**Sec31a (Protein transport protein Sec31A) in Mus musculus (entries 1 to 239 of 479)**

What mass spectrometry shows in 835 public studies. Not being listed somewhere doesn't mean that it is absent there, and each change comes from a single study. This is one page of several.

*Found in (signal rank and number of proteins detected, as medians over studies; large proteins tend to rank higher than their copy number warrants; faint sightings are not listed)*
* sublingual gland [#40 of 3900 (1 study)]
* submandibular gland [#85 of 3900 (1 study)]
* skin fibroblasts [#100 of 5400 (1 study)]
* lacrimal gland [#58 of 1500 (1 study)]
* pancreatic islets [#120 of 5500 (7 studies, 81 to 450)]
* primary neurons [#190 of 9200 (1 study)]
* liver sinusoidal endothelial cells [#180 of 6500 (1 study)]
* pancreas [#180 of 4800 (4 studies, 45 to 440)]
* embryo head [#220 of 7400 (1 study)]
* proximal colon [#210 of 5900 (1 study)]
* liver endothelial cells [#180 of 4100 (1 study)]
* spinal cord neural stem cells [#220 of 5400 (1 study)]
* lung fibroblasts [#250 of 7100 (1 study)]
* B16-F10 cells [#260 of 7400 (1 study)]
* alveolar type 2 cells [#200 of 3700 (1 study)]
* calvarial osteoblasts [#240 of 4800 (1 study)]
* cardiac endothelial cells [#160 of 2100 (1 study)]
* NSC-34 cells [#280 of 6300 (1 study)]
* distal colon [#270 of 6000 (1 study)]
* pancreatic beta cells [#190 of 2700 (2 studies, 160 to 220)]
* LLC cells [#280 of 5500 (1 study)]
* NCU10K cells [#240 of 3600 (1 study)]
* colon epithelium (Mus musculus with Citrobacter rodentium) [#330 of 6300 (1 study)]
* MH22a cells [#330 of 6300 (1 study)]
* pericytes [#310 of 5000 (1 study)]
* B16 cells [#340 of 5600 (1 study)]
* periodontal ligament [#110 of 500 (1 study)]
* fibroblasts [#380 of 6400 (2 studies, 200 to 560)]
* hepatocellular carcinoma tumor [#160 of 1100 (1 study)]
* TtT/GF cells [#220 of 2000 (1 study)]
* ovary [#420 of 6900 (2 studies, 350 to 480)]
* Paneth cells [#350 of 4600 (1 study)]
* Paneth cells (Mus musculus with Salmonella enterica) [#350 of 4600 (1 study)]
* bone marrow inflammatory monocytes [#440 of 6700 (1 study)]
* lung tumor [#380 of 5000 (2 studies, 320 to 450)]
* ML-1 cells [#460 of 7000 (1 study)]
* intestine [#450 of 6000 (4 studies, 130 to 810)]
* forepaw [#340 of 3500 (1 study)]
* gastric epithelial cells [#400 of 4400 (1 study)]
* lymph node T cells [#510 of 7000 (1 study)]
* N9 microglia [#490 of 6300 (1 study)]
* NIH-3T3 cells [#420 of 4600 (8 studies, middle half 360 to 540)]
* podocytes [#460 of 5500 (2 studies, 350 to 580)]
* colon epithelial cells [#440 of 4700 (5 studies, 310 to 480)]
* back skin [#380 of 3600 (1 study)]
* glomeruli [#640 of 9700 (1 study)]
* tenocytes [#510 of 6200 (1 study)]
* cortical neurons (Mus musculus with West Nile virus) [#460 of 4800 (1 study)]
* lymph node fibroblastic reticular cells [#350 of 2800 (1 study)]
* aortic arch [#300 of 1900 (2 studies, 280 to 320)]
* C2C12 cells [#530 of 6100 (2 studies, 520 to 550)]
* colon (Mus musculus with Citrobacter rodentium) [#480 of 4700 (1 study)]
* dendritic cells [#170 of 560 (1 study)]
* cortical thymic epithelial cells [#380 of 2900 (1 study)]
* blood progenitor cells [#640 of 8300 (1 study)]
* Pfa1 cells [#450 of 4100 (1 study)]
* nucleus pulposus [#480 of 4300 (1 study)]
* iKras PDAC cells [#520 of 5100 (1 study)]
* cecum [#480 of 4200 (1 study)]
* muscle satellite cells [#380 of 2700 (1 study)]
* late 2-cell embryo [#550 of 5200 (2 studies, 460 to 640)]
* LM3 cells [#580 of 5800 (1 study)]
* AML cells [#570 of 5600 (1 study)]
* stomach [#670 of 7700 (3 studies, 660 to 830)]
* bEnd.3 cells [#560 of 5300 (2 studies, 260 to 870)]
* cortical astrocytes [#480 of 3900 (2 studies, 150 to 810)]
* embryonic fibroblasts [#540 of 4800 (26 studies, middle half 350 to 730)]
* Th2 cells [#660 of 7200 (2 studies, 320 to 990)]
* MII oocytes [#560 of 5200 (3 studies, 490 to 680)]
* reprogrammed hepatocytes [#490 of 3800 (1 study)]
* intestinal organoids [#530 of 4600 (3 studies, 460 to 590)]
* gonadal white adipocytes [#690 of 7600 (1 study)]
* colon [#460 of 3300 (12 studies, middle half 440 to 780)]
* spermatogonia [#610 of 5900 (2 studies, 490 to 740)]
* cardiac outflow tract [#640 of 6200 (1 study)]
* late 1-cell embryo [#590 of 5200 (2 studies, 500 to 680)]
* spermatocytes [#680 of 7000 (1 study)]
* posterior presomitic mesoderm [#700 of 7400 (1 study)]
* blood basophils [#500 of 3700 (1 study)]
* B cells [#640 of 6000 (3 studies, 340 to 940)]
* cortical projection neurons [#310 of 1400 (1 study)]
* primary hepatocytes [#580 of 4900 (2 studies, 480 to 690)]
* E0771 cells [#640 of 6000 (1 study)]
* cytotoxic T cells [#680 of 6600 (5 studies, 320 to 880)]
* MutuDC cells [#670 of 6400 (1 study)]
* peritoneal mast cells [#580 of 4700 (1 study)]
* CLU177 cells [#540 of 4100 (1 study)]
* somites [#730 of 7500 (1 study)]
* lens [#470 of 3100 (2 studies, 440 to 500)]
* mast cells [#700 of 6600 (1 study)]
* kidney medullary cells [#560 of 4200 (1 study)]
* visceral adipose tissue [#690 of 6300 (2 studies, 400 to 990)]
* MPC3 cells [#440 of 2500 (1 study)]
* γδT17 cells [#690 of 6100 (1 study)]
* midbrain [#630 of 5100 (1 study)]
* cecal submucosal edema [#400 of 2100 (1 study)]
* type II pneumocytes [#360 of 1600 (1 study)]
* heart left ventricle [#610 of 4600 (4 studies, 420 to 860)]
* liver [#600 of 4500 (95 studies, middle half 440 to 780)]
* large intestine [#770 of 7300 (1 study)]
* spinal cord macrophages [#820 of 8400 (1 study)]
* activated B cells [#800 of 7800 (2 studies, 720 to 860)]
* glomerular endothelial cells [#580 of 4000 (1 study)]
* tendon [#500 of 3000 (2 studies, 300 to 690)]
* MIN6 cells [#690 of 5600 (2 studies, 360 to 1000)]
* prefrontal cortex [#700 of 5600 (4 studies, 400 to 890)]
* spleen B cells [#730 of 5900 (2 studies, 670 to 780)]
* anterior presomitic mesoderm [#820 of 7500 (1 study)]
* 3T3-L1 adipocytes [#520 of 3000 (1 study)]
* spinal cord stem cell cultures [#670 of 4900 (1 study)]
* right atrium [#720 of 5500 (2 studies, 460 to 980)]
* thoracic aorta [#870 of 7900 (1 study)]
* subcutaneous adipose tissue [#780 of 6200 (2 studies, 550 to 1000)]
* testis [#720 of 5200 (9 studies, middle half 380 to 750)]
* granulosa cells [#560 of 3200 (1 study)]
* small intestine [#780 of 6000 (2 studies, 690 to 860)]
* jejunum [#680 of 4500 (4 studies, 110 to 2600)]
* paw skin [#840 of 6900 (2 studies, 730 to 950)]
* embryo [#740 of 5400 (2 studies, 700 to 780)]
* left atrium [#740 of 5300 (2 studies, 440 to 1000)]
* peritoneal exudate cells [#700 of 4700 (1 study)]
* pancreatic epithelial cells [#760 of 5400 (1 study)]
* forebrain excitatory neurons [#710 of 4700 (1 study)]
* blastocyst [#680 of 4300 (4 studies, 650 to 1100)]
* prostate [#570 of 3100 (2 studies, 550 to 600)]
* hepatocytes [#660 of 3900 (5 studies, 170 to 1800)]
* kidney [#740 of 4800 (28 studies, middle half 500 to 970)]
* medial prefrontal cortex [#520 of 2400 (1 study)]
* bone marrow monocytes [#680 of 4100 (1 study)]
* cochlea [#390 of 1300 (1 study)]
* forebrain [#740 of 4700 (2 studies, 380 to 1100)]
* thalamus [#780 of 5200 (2 studies, 570 to 980)]
* neural retina [#860 of 6200 (2 studies, 690 to 1000)]
* IMG microglial cells [#970 of 7700 (2 studies, 840 to 1100)]
* cortico-hippocampal neurons [#680 of 3800 (1 study)]
* skin [#560 of 2600 (4 studies, 360 to 1000)]
* spleen T cells [#640 of 3300 (1 study)]
* cultured microglia [#920 of 7000 (1 study)]
* 4-cell embryo [#460 of 1700 (4 studies, 350 to 530)]
* head [#840 of 5800 (1 study)]
* preosteoclasts [#830 of 5600 (1 study)]
* Th17 cells [#760 of 4600 (2 studies, 750 to 770)]
* thymus [#1000 of 7800 (3 studies, 700 to 1200)]
* intestinal villus [#360 of 1000 (1 study)]
* intestinal juice [#220 of 370 (1 study)]
* CT26 cells [#520 of 2100 (1 study)]
* germinal vesicle oocytes [#700 of 3800 (2 studies, 590 to 810)]
* 8-cell embryo [#500 of 1900 (4 studies, 380 to 580)]
* neocortex [#830 of 5100 (1 study)]
* induced regulatory T cells [#710 of 3800 (1 study)]
* morula [#580 of 2400 (4 studies, 420 to 1200)]
* neural progenitor cells [#800 of 4600 (2 studies, 360 to 1200)]
* osteoclasts [#690 of 3400 (1 study)]
* bone marrow neutrophils [#750 of 4000 (3 studies, 700 to 1100)]
* alveolar macrophages [#750 of 4000 (1 study)]
* immortalized macrophages [#690 of 3400 (2 studies, 620 to 770)]
* colon secretory progenitor cells [#400 of 1100 (1 study)]
* CD8+ T cells [#970 of 6500 (15 studies, middle half 740 to 1700)]
* tail tendon [#590 of 2300 (1 study)]
* AML12 cells [#780 of 4100 (3 studies, 440 to 1100)]
* ear dermis [#540 of 2000 (1 study)]
* intestinal smooth muscle [#380 of 960 (1 study)]
* neuroblastoma tumor [#1100 of 8200 (2 studies)]
* colonic mucus [#480 of 1500 (1 study)]
* gastruloids [#890 of 5000 (1 study)]
* 2-cell embryo [#540 of 1800 (2 studies, 530 to 550)]
* peritoneal macrophages [#1000 of 6800 (1 study)]
* naive CD4+ T cells [#750 of 3500 (4 studies, 440 to 890)]
* intestinal crypts [#790 of 3800 (2 studies, 220 to 1400)]
* oocytes [#680 of 2800 (6 studies, 380 to 1100)]
* ileum [#510 of 1600 (3 studies, 250 to 680)]
* muscle stem cells [#990 of 5900 (2 studies, 760 to 1200)]
* preCFU-E bone marrow progenitors [#860 of 4400 (1 study)]
* activated splenocytes [#920 of 5000 (1 study)]
* sperm [#840 of 4200 (3 studies, 360 to 1500)]
* BMA3.1A7 cells [#970 of 5500 (1 study)]
* small cell lung cancer cells [#1000 of 5700 (1 study)]
* small intestine epithelium [#860 of 4200 (2 studies, 830 to 890)]
* diaphragm [#1000 of 6100 (1 study)]
* lung tumor-derived cells [#560 of 1800 (1 study)]
* KPK cells [#800 of 3700 (1 study)]
* striatum [#960 of 5100 (9 studies, middle half 740 to 1200)]
* back skin dermis [#580 of 1900 (1 study)]
* cortical cultures (Mus musculus with Human alphaherpesvirus 1) [#860 of 4100 (1 study)]
* 1-cell embryo [#610 of 2000 (2 studies, 560 to 650)]
* mIMCD-3 cells [#960 of 5100 (2 studies, 660 to 1300)]
* cortical cultures [#890 of 4200 (1 study)]
* Ba/F3 cells [#960 of 4900 (3 studies, 690 to 1100)]
* mesangial cells [#810 of 3500 (1 study)]
* round spermatids [#1100 of 6100 (2 studies, 750 to 1400)]
* primary myoblasts [#980 of 5000 (2 studies, 830 to 1100)]
* gonadal adipose tissue [#1100 of 6400 (1 study)]
* lung [#980 of 5000 (21 studies, middle half 670 to 1100)]
* dorsal root ganglion [#1200 of 7900 (3 studies, 620 to 1300)]
* spleen [#1100 of 6300 (12 studies, middle half 540 to 1400)]
* RIL-175 cells [#610 of 1900 (1 study)]
* lung adenocarcinoma cells [#1000 of 5500 (1 study)]
* T cells [#1000 of 5100 (4 studies, 390 to 1300)]
* MEF cells [#1000 of 5100 (1 study)]
* cancer-associated fibroblasts [#1000 of 5500 (1 study)]
* lens fiber cells [#680 of 2300 (1 study)]
* RAW264.7 cells [#990 of 4900 (5 studies, 690 to 1300)]
* bone marrow pro/pre-B cells [#920 of 4200 (1 study)]
* muscle [#840 of 3500 (2 studies, 520 to 1200)]
* sciatic nerve [#1100 of 5500 (6 studies, 230 to 1700)]
* preMegE bone marrow progenitors [#930 of 4200 (1 study)]
* subcutaneous white adipose tissue [#1100 of 6100 (3 studies, 750 to 1100)]
* intestinal epithelial cells [#1200 of 7300 (1 study)]
* epididymal white adipose tissue [#1000 of 4800 (5 studies, 370 to 1200)]
* BV-2 cells [#1100 of 6000 (5 studies, 620 to 1300)]
* brainstem [#1000 of 5000 (2 studies, 700 to 1300)]
* cardiomyocytes [#910 of 3900 (2 studies, 810 to 1000)]
* metaphase II oocytes [#590 of 1600 (1 study)]
* pancreatic cancer cells [#1200 of 7100 (1 study)]
* brain endothelial cells [#960 of 4300 (5 studies, 550 to 1200)]
* immortalized bone marrow-derived macrophages [#980 of 4400 (5 studies, 390 to 1100)]
* pancreatic cancer organoids [#1100 of 5100 (1 study)]
* GT1-7 cells [#900 of 3700 (1 study)]
* mini-oocytes [#1200 of 6000 (1 study)]
* kidney glomerulus [#1400 of 8800 (1 study)]
* naive CD8+ T cells [#1000 of 4700 (2 studies, 820 to 1200)]
* CD4+ T cells [#1200 of 6600 (8 studies, middle half 770 to 1500)]
* embryonic stem cells [#1100 of 4900 (26 studies, middle half 770 to 1400)]
* natural killer cells [#1000 of 4600 (2 studies, 740 to 1300)]
* corpus callosum [#1100 of 5100 (2 studies, 950 to 1200)]
* cultured hippocampal neurons [#1000 of 4400 (1 study)]
* inhibitory forebrain neurons [#930 of 3800 (1 study)]
* aorta [#910 of 3600 (5 studies, 730 to 1300)]
* bone marrow-derived macrophages [#1000 of 4300 (12 studies, middle half 760 to 1200)]
* brain [#1000 of 4400 (46 studies, middle half 640 to 1300)]
* neural stem cells [#920 of 3600 (4 studies, 480 to 1300)]
* adipose tissue [#1200 of 6500 (1 study)]
* T-cell blasts [#990 of 4100 (1 study)]
* microglia [#1200 of 5600 (10 studies, middle half 820 to 1300)]
* hippocampal neurons [#1300 of 7300 (2 studies, 1100 to 1600)]
* Hoxb8-derived macrophages [#1100 of 5100 (2 studies, 1000 to 1200)]
* C2C12 myotubes [#960 of 3700 (4 studies, 510 to 1300)]
* colon absorptive progenitor cells [#640 of 1600 (1 study)]
* kidney tubules [#1200 of 6100 (2 studies, 1200 to 1300)]